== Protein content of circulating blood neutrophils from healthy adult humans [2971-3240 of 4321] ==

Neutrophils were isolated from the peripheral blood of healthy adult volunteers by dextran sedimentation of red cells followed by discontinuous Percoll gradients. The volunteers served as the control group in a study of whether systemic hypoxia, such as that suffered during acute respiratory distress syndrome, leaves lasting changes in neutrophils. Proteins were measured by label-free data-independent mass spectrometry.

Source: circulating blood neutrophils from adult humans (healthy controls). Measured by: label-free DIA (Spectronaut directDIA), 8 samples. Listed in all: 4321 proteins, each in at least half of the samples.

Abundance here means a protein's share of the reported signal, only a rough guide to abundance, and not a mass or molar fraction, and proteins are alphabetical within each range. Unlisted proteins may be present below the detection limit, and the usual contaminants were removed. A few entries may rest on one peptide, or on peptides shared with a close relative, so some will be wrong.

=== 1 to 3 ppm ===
symbol	name
ADPRH	ADP-ribosylhydrolase ARH1
ADSS1	Adenylosuccinate synthetase isozyme 1
AGO4	Protein argonaute-4
AKT2	RAC-beta serine/threonine-protein kinase
AMDHD2	N-acetylglucosamine-6-phosphate deacetylase
APOOL	MICOS complex subunit MIC27
APPL2	DCC-interacting protein 13-beta
ARFGAP2	ADP-ribosylation factor GTPase-activating protein 2
ARGLU1	Arginine and glutamate-rich protein 1
ARL2	ADP-ribosylation factor-like protein 2
ARMH3	Armadillo-like helical domain-containing protein 3
ATG4B	Cysteine protease ATG4B
ATP5MJ	ATP synthase F(0) complex subunit j, mitochondrial
AUP1	Lipid droplet-regulating VLDL assembly factor AUP1
AVL9	Late secretory pathway protein AVL9 homolog
BACH1	Transcription regulator protein BACH1
BAG1	BAG family molecular chaperone regulator 1
BANF1	Barrier-to-autointegration factor
BOD1L1	Biorientation of chromosomes in cell division protein 1-like 1
BOLA2	BolA-like protein 2
C1GALT1C1	C1GALT1-specific chaperone 1
C1orf162	Transmembrane protein C1orf162
C2CD5	C2 domain-containing protein 5
CALCOCO2	Calcium-binding and coiled-coil domain-containing protein 2
CAMK1	Calcium/calmodulin-dependent protein kinase type 1
CANT1	Soluble calcium-activated nucleotidase 1
CAPN7	Calpain-7
CAPRIN1	Caprin-1
CARD6	Caspase recruitment domain-containing protein 6
CCDC47	PAT complex subunit CCDC47
CDC40	Pre-mRNA-processing factor 17
CDC42SE1	CDC42 small effector protein 1
CDC73	Parafibromin
CDKN1B	Cyclin-dependent kinase inhibitor 1B
CENPC	Centromere protein C
CEP170	Centrosomal protein of 170 kDa
CHD2	Chromodomain-helicase-DNA-binding protein 2
CHERP	Calcium homeostasis endoplasmic reticulum protein
CISD1	CDGSH iron-sulfur domain-containing protein 1
CKLF	Chemokine-like factor
CLEC4A	C-type lectin domain family 4 member A
CLN6	Ceroid-lipofuscinosis neuronal protein 6
CLPTM1L	Lipid scramblase CLPTM1L
CLU	Clusterin
CNOT3	CCR4-NOT transcription complex subunit 3
CNOT7	CCR4-NOT transcription complex subunit 7
COMMD7	COMM domain-containing protein 7
COPS7A	COP9 signalosome complex subunit 7a
COQ8A	Atypical kinase COQ8A, mitochondrial
COX5A	Cytochrome c oxidase subunit 5A, mitochondrial
COX7A2	Cytochrome c oxidase subunit 7A2, mitochondrial
COX7A2L	Cytochrome c oxidase subunit 7A2-like, mitochondrial
CP	Ceruloplasmin
CRYL1	Lambda-crystallin homolog
CSDE1	Cold shock domain-containing protein E1
CSF2RA	Granulocyte-macrophage colony-stimulating factor receptor subunit alpha
CTDP1	RNA polymerase II subunit A C-terminal domain phosphatase
CUL1	Cullin-1
CYB561D2	Transmembrane reductase CYB561D2
DAPP1	Dual adapter for phosphotyrosine and 3-phosphotyrosine and 3-phosphoinositide
DCAF7	DDB1- and CUL4-associated factor 7
DCTN6	Dynactin subunit 6
DGLUCY	D-glutamate cyclase, mitochondrial
DHRS4	Dehydrogenase/reductase SDR family member 4
DIABLO	Diablo IAP-binding mitochondrial protein
DNAJB6	DnaJ homolog subfamily B member 6
DNPEP	Aspartyl aminopeptidase
DPEP2	Dipeptidase 2
DPY19L3	Protein C-mannosyl-transferase DPY19L3
DYNLRB1	Dynein light chain roadblock-type 1
EEPD1	Endonuclease/exonuclease/phosphatase family domain-containing protein 1
EHHADH	Peroxisomal bifunctional enzyme
EIF1	Eukaryotic translation initiation factor 1
EIPR1	EARP and GARP complex-interacting protein 1
EMC2	ER membrane protein complex subunit 2
EMC3	ER membrane protein complex subunit 3
ENY2	Transcription and mRNA export factor ENY2
ERAP2	Endoplasmic reticulum aminopeptidase 2
ERG28	Ergosterol biosynthetic protein 28 homolog
ERGIC1	Endoplasmic reticulum-Golgi intermediate compartment protein 1
ERGIC2	Endoplasmic reticulum-Golgi intermediate compartment protein 2
FAM177A1	Protein FAM177A1
FAM91A1	Protein FAM91A1
FHIT	Bis(5'-adenosyl)-triphosphatase
FLYWCH2	FLYWCH family member 2
GABARAP	Gamma-aminobutyric acid receptor-associated protein
GABARAPL2	Gamma-aminobutyric acid receptor-associated protein-like 2
GALNT7	N-acetylgalactosaminyltransferase 7
GAPT	Protein GAPT
GATAD2B	Transcriptional repressor p66-beta
GET4	Golgi to ER traffic protein 4 homolog
GFAP	Glial fibrillary acidic protein
GMEB2	Glucocorticoid modulatory element-binding protein 2
GOLGA3	Golgin subfamily A member 3
GPR89A/GPR89B	Golgi pH regulator A
GRAMD4	GRAM domain-containing protein 4
GTF2I	General transcription factor II-I
HBD	Hemoglobin subunit delta
HBS1L	HBS1-like protein
HLA-G	HLA class I histocompatibility antigen, alpha chain G
HSH2D	Hematopoietic SH2 domain-containing protein
IDH3B	Isocitrate dehydrogenase [NAD] subunit beta, mitochondrial
IL18R1	Interleukin-18 receptor 1
ILKAP	Integrin-linked kinase-associated serine/threonine phosphatase 2C
INPPL1	Phosphatidylinositol 3,4,5-trisphosphate 5-phosphatase 2
INTS10	Integrator complex subunit 10
IRF2	Interferon regulatory factor 2
IRF3	Interferon regulatory factor 3
ITGA9	Integrin alpha-9
ITPA	Inosine triphosphate pyrophosphatase
IWS1	Protein IWS1 homolog
JAKMIP1	Janus kinase and microtubule-interacting protein 1
KCNA10	Potassium voltage-gated channel subfamily A member 10
KCNJ15	ATP-sensitive inward rectifier potassium channel 15
KCNN1	Small conductance calcium-activated potassium channel protein 1
KIAA2013	Uncharacterized protein KIAA2013
KRTCAP2	Dolichyl-diphosphooligosaccharide--protein glycosyltransferase subunit KCP2
LARP1	La-related protein 1
LEMD3	Inner nuclear membrane protein Man1
LGALS3BP	Galectin-3-binding protein
LGALS9/LGALS9B/LGALS9C	Galectin-9
LGALSL	Galectin-related protein
LMF2	Lipase maturation factor 2
LRMDA	Leucine-rich melanocyte differentiation-associated protein
LSM14A	Protein LSM14 homolog A
LSM3	U6 snRNA-associated Sm-like protein LSm3
MAN2C1	Alpha-mannosidase 2C1
MAPK9	Mitogen-activated protein kinase 9
MAPRE2	Microtubule-associated protein RP/EB family member 2
MARCKSL1	MARCKS-related protein
MARK3	MAP/microtubule affinity-regulating kinase 3
MAU2	MAU2 chromatid cohesion factor homolog
MBD2	Methyl-CpG-binding domain protein 2
MEGF9	Multiple epidermal growth factor-like domains protein 9
MFF	Mitochondrial fission factor
MIA3	Transport and Golgi organization protein 1 homolog
MIX23	Protein MIX23
MMS19	MMS19 nucleotide excision repair protein homolog
MPEG1	Macrophage-expressed gene 1 protein
MSL1	Male-specific lethal 1 homolog
MSRB3	Methionine-R-sulfoxide reductase B3
MT-CO1	Cytochrome c oxidase subunit 1
MTMR9	Myotubularin-related protein 9
MTREX	Exosome RNA helicase MTR4
MVK	Mevalonate kinase
MXD1	Max dimerization protein 1
NAA50	N-alpha-acetyltransferase 50
NDUFA2	NADH dehydrogenase [ubiquinone] 1 alpha subcomplex subunit 2
NDUFS6	NADH dehydrogenase [ubiquinone] iron-sulfur protein 6, mitochondrial
NDUFS7	NADH dehydrogenase [ubiquinone] iron-sulfur protein 7, mitochondrial
NDUFV3	NADH dehydrogenase [ubiquinone] flavoprotein 3, mitochondrial
NEDD9	Enhancer of filamentation 1
NIPSNAP1	Protein NipSnap homolog 1
NOP10	H/ACA ribonucleoprotein complex subunit 3
NSDHL	Sterol-4-alpha-carboxylate 3-dehydrogenase, decarboxylating
NUDT16L1	Tudor-interacting repair regulator protein
OAS3	2'-5'-oligoadenylate synthase 3
ORMDL2/ORMDL1	ORM1-like protein 2
OVCA2	Esterase OVCA2
PAF1	RNA polymerase II-associated factor 1 homolog
PAIP1	Polyadenylate-binding protein-interacting protein 1
PARP16	Protein mono-ADP-ribosyltransferase PARP16
PCIF1	mRNA (2'-O-methyladenosine-N(6)-)-methyltransferase
PCYT2	Ethanolamine-phosphate cytidylyltransferase
PDE6D	Retinal rod rhodopsin-sensitive cGMP 3',5'-cyclic phosphodiesterase subunit delta
PIK3CB	Phosphatidylinositol 4,5-bisphosphate 3-kinase catalytic subunit beta isoform
PITRM1	Presequence protease, mitochondrial
PLCB3	1-phosphatidylinositol 4,5-bisphosphate phosphodiesterase beta-3
PLCD1	1-phosphatidylinositol 4,5-bisphosphate phosphodiesterase delta-1
PLD4	5'-3' exonuclease PLD4
PLEKHF2	Pleckstrin homology domain-containing family F member 2
PMPCB	Mitochondrial-processing peptidase subunit beta
PMVK	Phosphomevalonate kinase
PNMA3	Paraneoplastic antigen Ma3
PNPLA6	Patatin-like phospholipase domain-containing protein 6
POLR2E	DNA-directed RNA polymerases I, II, and III subunit RPABC1
PPIE	Peptidyl-prolyl cis-trans isomerase E
PPME1	Protein phosphatase methylesterase 1
PPP1CC	Serine/threonine-protein phosphatase PP1-gamma catalytic subunit
PPP1R12C	Protein phosphatase 1 regulatory subunit 12C
PPP1R8	Nuclear inhibitor of protein phosphatase 1
PPP2R5C	Serine/threonine-protein phosphatase 2A 56 kDa regulatory subunit gamma isoform
PPP6R2	Serine/threonine-protein phosphatase 6 regulatory subunit 2
PQBP1	Polyglutamine-binding protein 1
PRPF3	U4/U6 small nuclear ribonucleoprotein Prp3
PTEN	Phosphatidylinositol 3,4,5-trisphosphate 3-phosphatase and dual-specificity protein phosphatase PTEN
PTGES2	Prostaglandin E synthase 2
PTP4A2	Protein tyrosine phosphatase type IVA 2
PUDP	Pseudouridine-5'-phosphatase
PUS1	Pseudouridylate synthase 1 homolog
RAB28	Ras-related protein Rab-28
RAB2B	Ras-related protein Rab-2B
RBM22	Pre-mRNA-splicing factor RBM22
RBPJ	Recombining binding protein suppressor of hairless
RCOR1	REST corepressor 1
RGS18	Regulator of G-protein signaling 18
RNASEH2B	Ribonuclease H2 subunit B
RNF13	E3 ubiquitin-protein ligase RNF13
RNF20	E3 ubiquitin-protein ligase BRE1A
ROCK2	Rho-associated protein kinase 2
RPS27	Small ribosomal subunit protein eS27
RXRA	Retinoic acid receptor RXR-alpha
S1PR4	Sphingosine 1-phosphate receptor 4
SCAMP1	Secretory carrier-associated membrane protein 1
SCFD2	Sec1 family domain-containing protein 2
SDR39U1	Epimerase family protein SDR39U1
SELENOT	Thioredoxin reductase-like selenoprotein T
SEMA4D	Semaphorin-4D
SERPINC1	Antithrombin-III
SGSH	N-sulphoglucosamine sulphohydrolase
SGTA	Small glutamine-rich tetratricopeptide repeat-containing protein alpha
SLC3A2	Amino acid transporter heavy chain SLC3A2
SLPI	Antileukoproteinase
SMAP	Small acidic protein
SNX11	Sorting nexin-11
SP3	Transcription factor Sp3
SPAG9	C-Jun-amino-terminal kinase-interacting protein 4
STAMBP	STAM-binding protein
STAT2	Signal transducer and activator of transcription 2
STK39	STE20/SPS1-related proline-alanine-rich protein kinase
SYNRG	Synergin gamma
TAB1	TGF-beta-activated kinase 1 and MAP3K7-binding protein 1
TACC1	Transforming acidic coiled-coil-containing protein 1
TAPT1	Transmembrane anterior posterior transformation protein 1 homolog
TARM1	T-cell-interacting, activating receptor on myeloid cells protein 1
TBC1D24	TBC1 domain family member 24
TCEAL3	Transcription elongation factor A protein-like 3
TESC	Calcineurin B homologous protein 3
TFCP2	Alpha-globin transcription factor CP2
TFEB	Transcription factor EB
TGFBRAP1	Transforming growth factor-beta receptor-associated protein 1
THAP11	THAP domain-containing protein 11
THBS1	Thrombospondin-1
THOC2	THO complex subunit 2
TM9SF4	Transmembrane 9 superfamily member 4
TMED8	Protein TMED8
TMEM11	Transmembrane protein 11, mitochondrial
TMPPE	Transmembrane protein with metallophosphoesterase domain
TNFSF13	Tumor necrosis factor ligand superfamily member 13
TNIP1	TNFAIP3-interacting protein 1
TNPO2	Transportin-2
TOMM40	Mitochondrial import receptor subunit TOM40 homolog
TPD52	Tumor protein D52
TRAF2	TNF receptor-associated factor 2
TRAM1	Translocating chain-associated membrane protein 1
TRAPPC14	Trafficking protein particle complex subunit 14
TRAPPC2/TRAPPC2B	Trafficking protein particle complex subunit 2
TRNT1	CCA tRNA nucleotidyltransferase 1, mitochondrial
TSTD1	Thiosulfate:glutathione sulfurtransferase
TTC1	Tetratricopeptide repeat protein 1
TTPAL	Alpha-tocopherol transfer protein-like
TXNRD2	Thioredoxin reductase 2, mitochondrial
UBE2Z	Ubiquitin-conjugating enzyme E2 Z
UBQLN2	Ubiquilin-2
UEVLD	Ubiquitin-conjugating enzyme E2 variant 3
UGCG	Ceramide glucosyltransferase
UNC119	Protein unc-119 homolog A
UPF2	Regulator of nonsense transcripts 2
WAPL	Wings apart-like protein homolog
WASHC3	WASH complex subunit 3
WDR7	WD repeat-containing protein 7
WIPI2	WD repeat domain phosphoinositide-interacting protein 2
WWP2	NEDD4-like E3 ubiquitin-protein ligase WWP2
XPO4	Exportin-4
XRN1	5'-3' exoribonuclease 1
YES1	Tyrosine-protein kinase Yes
YIPF5	Protein YIPF5
ZC3H11A	Zinc finger CCCH domain-containing protein 11A
ZNF638	Zinc finger protein 638
ZNF787	Zinc finger protein 787